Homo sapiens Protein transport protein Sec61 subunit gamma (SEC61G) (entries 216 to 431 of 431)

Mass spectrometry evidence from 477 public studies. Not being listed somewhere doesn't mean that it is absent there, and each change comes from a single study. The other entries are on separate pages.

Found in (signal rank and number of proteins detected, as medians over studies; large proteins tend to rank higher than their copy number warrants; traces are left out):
Panc 10.05 cells [no. 2600 of 5500 (1 study)]
rectal cancer [no. 2300 of 4000 (1 study)]
SK-OV-3 cells [no. 2500 of 4800 (1 study)]
microglia [no. 3100 of 7200 (1 study)]
GAMG cells [no. 2900 of 6600 (1 study)]
SK-MEL-147 cells [no. 3200 of 8000 (1 study)]
iPSC-derived myoblasts [no. 2800 of 5700 (1 study)]
H226 cells [no. 2000 of 3100 (1 study)]
embryonic stem cells [no. 3100 of 7100 (4 studies, 550 to 6100)]
kidney tubules [no. 2600 of 5000 (1 study)]
SaOS-2 cells [no. 3100 of 7000 (1 study)]
2102Ep cells [no. 2100 of 3200 (1 study)]
melanoma [no. 2600 of 4800 (1 study)]
low-density neutrophils [no. 2200 of 3200 (1 study)]
SKOV3-IP1 cells [no. 3000 of 6300 (1 study)]
LNCaP cells [no. 3100 of 6400 (2 studies, 2400 to 3800)]
myocardium [no. 3000 of 6000 (1 study)]
NCI-H2030 cells [no. 3100 of 6500 (2 studies, 2200 to 4100)]
spleen [no. 2200 of 3200 (1 study)]
SD-1 cells [no. 2900 of 5700 (1 study)]
carotid atherosclerotic plaque [no. 2600 of 4400 (1 study)]
myoblasts (Homo sapiens with Zika virus) [no. 2200 of 3300 (1 study)]
skin tumor [no. 3200 of 6500 (1 study)]
EGI-1 cells [no. 3000 of 5800 (1 study)]
monocytes [no. 2300 of 3400 (1 study)]
MKL-1 cells (Homo sapiens with Merkel cell polyomavirus) [no. 2500 of 3900 (1 study)]
iPSC-derived cardiac cells [no. 3300 of 6800 (1 study)]
BT-20 cells [no. 2500 of 4000 (1 study)]
NCI-H1975 cells [no. 3600 of 7900 (1 study)]
D283 Med cells [no. 4000 of 9600 (1 study)]
kidney [no. 2600 of 3900 (1 study)]
pelvis [no. 3100 of 5400 (1 study)]
skull [no. 3000 of 5100 (1 study)]
LP-1 cells [no. 3800 of 8100 (1 study)]
NB4 cells [no. 2600 of 3800 (1 study)]
lentoid bodies [no. 4000 of 8700 (1 study)]
lung [no. 3000 of 4700 (1 study)]
A549 cells (Homo sapiens with Human adenovirus C serotype 5) [no. 3200 of 5600 (1 study)]
trophoblast stem cells [no. 3100 of 5200 (2 studies, 2600 to 3600)]
OPM-2 cells [no. 3900 of 8100 (1 study)]
SW620 cells [no. 3700 of 7200 (2 studies, 2300 to 5200)]
SET-2 cells [no. 3400 of 5900 (1 study)]
bronchoalveolar lavage fluid [no. 3000 of 4600 (1 study)]
WaGa cells (Homo sapiens with Merkel cell polyomavirus) [no. 2900 of 4200 (1 study)]
colon organoids [no. 3900 of 7500 (1 study)]
NT2-D1 cells [no. 3200 of 5000 (1 study)]
dental pulp stem cells [no. 3000 of 4400 (1 study)]
HUVEC-CS cells [no. 3600 of 5900 (1 study)]
SU.86.86 cells [no. 4100 of 7900 (1 study)]
THP-1 cells (Homo sapiens with Semliki Forest virus) [no. 3300 of 4900 (1 study)]
SIG-M5 cells [no. 3600 of 5800 (1 study)]
GP2d cells [no. 3900 of 6700 (1 study)]
A549 cells (Homo sapiens with Influenza A virus) [no. 3600 of 5600 (1 study)]
U251 cells [no. 3600 of 5400 (1 study)]
liver spheroids [no. 3800 of 5900 (1 study)]
HCCLM3 cells [no. 3800 of 5800 (1 study)]
WM239A cells [no. 4500 of 7200 (1 study)]
fibroblasts (Homo sapiens with human cytomegalovirus) [no. 4300 of 6600 (1 study)]
U-937 cells [no. 4100 of 5800 (1 study)]
HFFF-TERT fibroblasts (Homo sapiens with human cytomegalovirus) [no. 4500 of 7300 (1 study)]
SK-MEL-28 cells [no. 4500 of 7000 (2 studies, 2100 to 6800)]
U1 cells (Homo sapiens with Human immunodeficiency virus 1) [no. 4300 of 6400 (1 study)]
CD8+ CAR-T cells [no. 4400 of 6400 (1 study)]
Ewing sarcoma cells [no. 4900 of 7300 (1 study)]
TT cells [no. 5600 of 8100 (1 study)]
LS180 cells [no. 6600 of 11000 (1 study)]
embryoid bodies [no. 6200 of 9000 (1 study)]
1321N1 cells [no. 7500 of 11000 (1 study)]

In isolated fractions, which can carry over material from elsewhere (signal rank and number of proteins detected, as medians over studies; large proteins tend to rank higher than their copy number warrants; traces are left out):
NB-EBC1 cells, plasma membrane [no. 150 of 5000 (1 study)]
P493-6 cells, membranes [no. 110 of 2700 (1 study)]
MRC-5 cells, membranes [no. 130 of 2800 (1 study)]
Kelly cells, plasma membrane [no. 190 of 3400 (1 study)]
NLF cells, plasma membrane [no. 280 of 4300 (1 study)]
SK-N-AS cells, plasma membrane [no. 290 of 4400 (1 study)]
K562 cells, mitochondria insoluble fraction [no. 230 of 2700 (1 study)]
SK-N-BE(2)-C cells, plasma membrane [no. 320 of 4900 (1 study)]
IMR-5 cells, plasma membrane [no. 310 of 4500 (1 study)]
NBL-S cells, plasma membrane [no. 370 of 4800 (1 study)]
mammary epithelial cells, ribosomes [no. 170 of 880 (1 study)]
foreskin fibroblasts, cytoplasm [no. 480 of 5900 (1 study)]
SH-SY5Y cells, plasma membrane [no. 430 of 4600 (1 study)]
fibroblasts, mitochondria-enriched membranes [no. 360 of 3100 (1 study)]
myoblasts, membranes [no. 390 of 3000 (1 study)]
ascites, extracellular vesicles [no. 280 of 1500 (1 study)]
HEK293F cells, microsomes [no. 440 of 3500 (1 study)]
rhabdomyosarcoma cells, membranes [no. 450 of 3300 (1 study)]
NGP cells, plasma membrane [no. 650 of 5500 (1 study)]
umbilical vein endothelial cells, mitochondria (Homo sapiens with Acinetobacter baumannii) [no. 440 of 2600 (1 study)]
trophectoderm stem cells, nanovesicles [no. 440 of 2100 (1 study)]
HEK293T cells, mitochondria [no. 550 of 2800 (2 studies, 290 to 810)]
umbilical vein endothelial cells, mitochondria [no. 570 of 2900 (1 study)]
BEAS-2B cells, nucleus [no. 700 of 3600 (1 study)]
MCF7 cells, membrane and organelle fraction [no. 510 of 1800 (1 study)]
K562 cells, mitochondria soluble fraction [no. 570 of 2200 (1 study)]
HEK293 cells, Sarkosyl-soluble fraction [no. 720 of 3300 (1 study)]
C91/PL cells, virions (Homo sapiens with Human T-lymphotropic virus 1) [no. 600 of 2100 (1 study)]
BEAS-2B cells, cytoplasm [no. 810 of 3800 (1 study)]
glioblastoma cells, mitochondria-associated membranes [no. 1200 of 7500 (1 study)]
neuroblastoma xenograft, plasma membrane [no. 920 of 4300 (1 study)]
U2OS cells, mitochondria-enriched membranes [no. 880 of 3900 (1 study)]
vascular smooth muscle cells, extracellular vesicles [no. 880 of 3900 (1 study)]
virions (Zaire ebolavirus with Homo sapiens) [no. 830 of 3300 (1 study)]
induced pluripotent stem cells, mitochondria-enriched membranes [no. 890 of 3300 (1 study)]
liver, microsomes [no. 970 of 3800 (1 study)]
16HBE14o- cells, microvesicles [no. 1000 of 3800 (1 study)]
engineered vascular tissue, soluble extract [no. 1800 of 8100 (1 study)]

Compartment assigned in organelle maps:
endoplasmic reticulum [HEK293 cells, iNeurons]
endoplasmic reticulum, including peroxisome [NCI-H322 cells]

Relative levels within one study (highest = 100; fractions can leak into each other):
HBMEC/ciB cells crude membranes 100, hCMEC/D3 cells crude membranes 72, HBMEC/ciB cells plasma membrane 55, hCMEC/D3 cells plasma membrane 44
BT-549 cells 100, HCC1569 cells 80, HCC1187 cells 77, HCC70 cells 75, down to LCC2 cells 48
SD-1 cells 100, SET-2 cells 74, ME-1 cells 70, SIG-M5 cells 59, down to OCI-AML2 cells 17
KYSE-270 cells 100, SU.86.86 cells 33, TT cells 14, COR-L24 cells 10
iPSC-derived endothelial cells 100, HUVEC 88, induced pluripotent stem cells 26
fractions of trophectoderm stem cells: nanovesicles 100, whole 40, extracellular vesicles 13
Huh7 cells 100, HuH-6 cells 91, PLC/PRF/5 cells 78, HepG2 cells 70, down to HLE cells 22
MCF7 cells 100, LPS141 cells 88, BLM cells 87, A431 cells 84, down to K562 cells 17
AsPC-1 cells 100, Panc 10.05 cells 83, SW1990 cells 73, PANC-1 cells 2, down to MIA PaCa-2 cells 1
U2OS cells 100, LNCaP cells 85, MCF7 cells 73, RKO cells 66, down to HEK293 cells 21
Huh7 cells 100, Huh-6 cells 91, PLC/PRF/5 cells 78, HepG2 cells 70, down to PH5CH-LTm cells 16
fractions of neural stem cells: nucleus 100, whole 63, cytosol 44
fractions of MDA-MB-231 cells: large extracellular vesicles 100, motile vesicles 90, blebbisomes 50, small extracellular vesicles 2

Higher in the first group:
cisplatin vs dimethylformamide vehicle, in human A549 lung carcinoma cells: 1.8-fold (n=5)
3D culture vs 2D adherent culture, control shGFP cells, in human A673 Ewing sarcoma cells: 1.6-fold (n=3)
osteogenic induction for 14 days vs growth medium (day 0), mock control cells, in human ASC/TERT1 adipose-derived mesenchymal stem cells carrying an empty vector: 3.2-fold (n=3)
osteogenic induction for 14 days vs growth medium (day 0), control shRNA cells, in human ASC/TERT1 adipose-derived mesenchymal stem cells carrying a control shRNA vector: 4.2-fold (n=3)
triple-negative breast tumor vs matched adjacent non-tumor tissue, in surgically resected breast tissue from patients with triple-negative breast cancer: 1.9-fold (n=9)
STM METTL3 inhibitor vs DMSO, in cultured human cells: 1.3-fold (n=4)
rosiglitazone vs solvent control, in adipocytes differentiated in culture from stromal vascular fraction cells of human subcutaneous adipose tissue: 2.3-fold (n=7)
cycloheximide (100 µg/ml, 24 h) vs DMSO, in human HEK293 cells: 1.4-fold (n=3)
cysteine-free medium vs complete medium (24 h), in human HEK293T cells: 1.8-fold (n=4)
MG132 vs DMSO in complete medium, in human HEK293T cells: 1.7-fold (n=4)
MG132 vs DMSO in cysteine-free medium, in human HEK293T cells: 2.3-fold (n=4)
MLN4924 vs DMSO in cysteine-free medium, in human HEK293T cells: 2-fold (n=4)
narciclasine (24 h) vs DMSO, in human HMC3 microglial cells: 2.6-fold (n=3)
Torin2 (24 h) vs DMSO, in human HMC3 microglial cells: 2.3-fold (n=3)
PLD3 knockout vs wild type, in human HMC3 microglia cells: 1.8-fold (n=3)
Zika virus infection vs mock, in empty-vector control cells, in human Huh7.5 hepatoma cells transduced with lentivirus: 2.6-fold (n=4)
dengue virus 2 infection vs mock, in empty-vector control cells, in human Huh7.5 hepatoma cells transduced with lentivirus: 3.5-fold (n=5)
differentiation time point 10 vs time point 1, in human iPSC-derived NGN2-induced glutamatergic neurons: 4.1-fold (n=2)
day 1 vs day 0 of neuronal differentiation, in H9 human embryonic stem cells differentiating into induced neurons by NGN2 induction: 2.2-fold (n=2)
day 2 vs day 0 of neuronal differentiation, in H9 human embryonic stem cells differentiating into induced neurons by NGN2 induction: 1.5-fold (n=2)
day 8 vs day 0 of neuronal differentiation, in H9 human embryonic stem cells differentiating into induced neurons by NGN2 induction: 1.4-fold (n=2)
day 10 vs day 0 of neuronal differentiation, in H9 human embryonic stem cells differentiating into induced neurons by NGN2 induction: 1.8-fold (n=2)
day 12 vs day 0 of neuronal differentiation, in H9 human embryonic stem cells differentiating into induced neurons by NGN2 induction: 1.8-fold (n=2)
iPSC-derived endothelial cells (day 21) vs undifferentiated iPSCs, in human iPSC-derived endothelial cells vs human induced pluripotent stem cells: 3.4-fold (n=3)
day 17 of differentiation vs day 0, in human induced pluripotent stem cells differentiated into keratinocytes in culture: 1.5-fold (n=5)
day 7 of neuronal differentiation vs undifferentiated iPSCs, in human KOLF2.1J iPSCs differentiated into neurons in culture: 1.8-fold (n=5)
day 21 of neuronal differentiation vs undifferentiated iPSCs, in human KOLF2.1J iPSCs differentiated into neurons in culture: 1.6-fold (n=5)
day 5 vs day 0 of doxycycline-induced NGN3 differentiation, in human NGN3-inducible iPSC-derived neurons (NGN3m line) differentiated in culture: 1.5-fold (n=3)
day 4 of differentiation vs day 0 iPSCs, in human Ff-I01 iPSCs differentiated into hepatocyte-like cells in 2D culture: 2.9-fold (n=2)
day 7 of differentiation vs day 0 iPSCs, in human Ff-I01 iPSCs differentiated into hepatocyte-like cells in 2D culture: 7.7-fold (n=3)
day 9 of differentiation vs day 0 iPSCs, in human Ff-I01 iPSCs differentiated into hepatocyte-like cells in 2D culture: 6.2-fold (n=3)
day 11 of differentiation vs day 0 iPSCs, in human Ff-I01 iPSCs differentiated into hepatocyte-like cells in 2D culture: 5.7-fold (n=3); this study has 3 more such comparisons
MALAT1 knockdown vs negative control, in human LM3 hepatocellular carcinoma cells: quantified only in MALAT1 knockdown (n=3)
long-term estrogen-deprived (LTED) vs parental, both serum-starved and unstimulated, in human MCF7 breast cancer cells: 1.7-fold (n=3)
long-term estrogen-deprived (LTED) cells in their own estrogen-free medium vs parental cells in normal medium, in human MCF7 breast cancer cells: 1.5-fold (n=3)
cisplatin-resistant vs cisplatin-sensitive, in human MDA-MB-231 triple-negative breast cancer cells: 1.6-fold (n=3)
Melbourne Medium vs conventional DMEM, both in 2D culture, in human MDA-MB-231 breast cancer cells: 1.8-fold (n=4)
TR-57 (150 nM, 48 h) vs DMSO vehicle, in human MDA-MB-231 triple-negative breast cancer cells: 1.8-fold (n=11)
COX4I1 sgRNA vs control sgRNA, in mitochondria isolated from human MOLM-13 Cas9-expressing leukemia cells: 1.8-fold (n=3)
PRLX-93936 (500 nM, 10 h) vs DMSO, in human PANC-1 pancreatic cancer cells: 1.8-fold (n=3)
JWJ-01-306 (5 days) vs DMSO, in human pancreatic ductal adenocarcinoma cells: 2.1-fold (n=3)
palbociclib alone (enlarged) vs palbociclib plus Torin1 for 6 days, in human RPE1 cells arrested in G1 with palbociclib: 1.5-fold (n=3)
10 µM TBBPA vs DMSO (8 days), in in vitro differentiated human SGBS adipocytes: 3.5-fold (n=4)
retinoic acid in 10% FBS for 6 days vs undifferentiated, in human SH-SY5Y neuroblastoma cells: 4.9-fold (n=3)
retinoic acid then retinoic acid plus TPA in 10% FBS for 6 days vs undifferentiated, in human SH-SY5Y neuroblastoma cells: 5.1-fold (n=3)
retinoic acid in 3% FBS for 6 days vs undifferentiated, in human SH-SY5Y neuroblastoma cells: 5.9-fold (n=3)
retinoic acid then retinoic acid plus TPA in 3% FBS for 6 days vs undifferentiated, in human SH-SY5Y neuroblastoma cells: 5.5-fold (n=3)
Semliki Forest virus infection vs mock, in human THP-1 cells: 1.5-fold (n=4)
2-bromopalmitate vs DMSO vehicle, in PMA-differentiated human THP-1 macrophages stimulated with LPS and IFNγ for 3 h: 1.9-fold (n=3)
DON vs untreated, in human U937 promonocytic cells: 1.3-fold (n=3)
DON plus prostratin vs untreated, in human U937 promonocytic cells: 1.5-fold (n=3)
1 nM R1881 for 28 h vs DMSO, in human VCaP prostate cancer cells after 2 days in hormone-deprived medium: 3.1-fold (n=3)
etoposide-resistant WERI-ETOR vs parental WERI-RB1, in human WERI-RB1 retinoblastoma cells: 2.3-fold (n=5)

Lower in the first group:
conversion into adipocyte-like cells vs non-converted fibroblasts, in normal human dermal fibroblasts cultured in vitro: 1.5-fold (n=6)
WEHI-092 (10 µM, 6 h) vs DMSO, in human DLD-1 colorectal cancer cells: quantified only in DMSO 6 h (n=5)
gefitinib-resistant HCC827/GR vs parental HCC827, in human HCC827 lung adenocarcinoma cells: 7-fold (n=3)
HNF4A DNA-binding domain deletion vs wild type, at day 9, in hepatic progenitor cells (day 9 of differentiation) derived from human embryonic stem cells: 1.8-fold (n=4)
day 60 vs day 5 of maturation, cTnC D65A mutant, in human iPSC-derived cardiomyocytes: 3.1-fold (n=3)
aortic valve stenosis vs mitral valve regurgitation, in left ventricular myocardial tissue of human adults: 1.6-fold (n=17)
ruxolitinib vs untreated, both in hypoxia (1% O2), in mitochondria isolated from human MCF-7 cells: 1.8-fold
doxycycline-induced EWSR1-FLI1 knockdown vs untreated, in human MHH-ES-1 Ewing sarcoma cells with doxycycline-inducible EWSR1-FLI1 shRNA: 1.6-fold (n=3)
wild-type COX4I1 cDNA vs empty vector, in mitochondria isolated from COX4I1-knockout human MOLM-13 leukemia cells: 1.5-fold (n=3)
baicalein vs control, both stimulated with TGF-β1, in human MRC-5 lung fibroblast cells: 1.6-fold (n=3)
acinar cell carcinoma vs normal, in formalin-fixed paraffin-embedded pancreas tissue from people: 2.6-fold (n=9)
pancreatoblastoma vs normal, in formalin-fixed paraffin-embedded pancreas tissue from people: 4.5-fold (n=9)
pancreatic ductal adenocarcinoma vs normal, in formalin-fixed paraffin-embedded pancreas tissue from people: 6-fold (n=9)
pancreatoblastoma vs acinar cell carcinoma, in formalin-fixed paraffin-embedded pancreas tissue from people: 1.8-fold (n=10)

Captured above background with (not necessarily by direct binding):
HA-SARS-CoV-2 ORF3 pull-down vs control pull-down, in anti-HA pull-downs from human A549 cells expressing HA-tagged viral proteins: 2.5-fold (n=4)
FLAG-PLIN5 pull-down vs FLAG-β-Gal pull-down, in anti-FLAG pull-downs from human AC16 cardiomyocytes: quantified only in PLIN5 wt IP (n=3)
TXNDC15-GFP pull-down vs control IP, in GFP pull-downs from human cultured epithelial cells: quantified only in TXNDC15-GFP IP (n=2)
wild-type Sec61b pull-down vs control pull-down, in Sec61b pull-downs from human HEK293 cells: 5.4-fold (n=2)
wild-type Sec61b pull-down with ER stress-inducing drug vs control pull-down, in Sec61b pull-downs from human HEK293 cells: 6.8-fold (n=2)
FLAG-USP19 pull-down vs FLAG-MXRA8 pull-down, in anti-FLAG pull-downs from human HEK293T cells: 4.4-fold (n=4)
EMC1-myc (Bpa variants) pull-down vs empty vector control, in anti-myc pull-downs from human HEK293T cells: 2.9-fold (n=4)
mEGFP-SEC22B pull-down vs mEGFP alone pull-down, in GFP-Trap pull-downs from lentivirally transduced human HUVECs: quantified only in SEC22B-GFP (n=3)
Flag-UBL3 pull-down vs Flag empty vector, in anti-FLAG pull-downs from human MDA-MB-231 cells: quantified only in Flag-UBL3 (n=3)
Cav-1 pull-down vs IgG isotype control pull-down, in anti-Cav-1 pull-downs from human XG-21 myeloma cells vs anti-IgG isotype control pull-downs from human XG-21 myeloma cells: quantified only in Cav-1 IP (n=5)

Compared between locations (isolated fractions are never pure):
embryonic stem cells vs foreskin fibroblasts, in Homo sapiens: 1.7-fold lower (n=3)
foreskin fibroblasts vs HS980 embryonic stem cells, in Homo sapiens: 1.3-fold higher (n=3)
nuclear vs cytoplasmic fraction, mock-infected, in Homo sapiens foreskin fibroblasts: 3.6-fold lower (n=3)
plasma membrane vs crude membrane in HBMEC/ciB cells, in Homo sapiens HBMEC/ciB cells: 1.9-fold lower (n=3)
plasma membrane vs crude membrane in hCMEC/D3 cells, in Homo sapiens hCMEC/D3 cells: 1.7-fold lower (n=3)
immortalized HCMEC/D3 cells vs primary HBMVEC, in Homo sapiens: 1.7-fold lower (n=3)
HepG2 cells vs PH5CH hepatocytes, in Homo sapiens: 1.9-fold higher (n=3)
Huh-7 Lunet hepatoma cells vs HEK293 cells, in Homo sapiens: 2-fold higher (n=4)
HUVECs vs iPSCs, in Homo sapiens: 2.5-fold higher (n=3)
hiPS cells vs HEK293 cells, both carrying inducible KRAB-dCas9, in Homo sapiens: 2.7-fold higher (n=3)
liver sinusoidal endothelial cells vs hepatocytes, in Homo sapiens: 3-fold lower (n=3)
MoVes vs small EVs, in extracellular vesicles from human MDA-MB-231 breast cancer cells: 59-fold higher (n=3)
nucleus vs cytosol, in human neural stem cells: 2.3-fold higher (n=4)
ductal organoids vs exocrine tissue, in Homo sapiens: 4-fold lower (n=2)
SCC-25 cells vs HSC-6 cells, in Homo sapiens: 1.6-fold higher (n=3)
skull vs vertebra, in Homo sapiens: 1.7-fold lower (n=15)
fibroblast-like synoviocytes vs mesenchymal stromal cells, in Homo sapiens: 1.5-fold lower (n=5)
extracellular vesicles vs whole cell lysate, in Homo sapiens trophectoderm stem cells: 2.8-fold lower (n=6)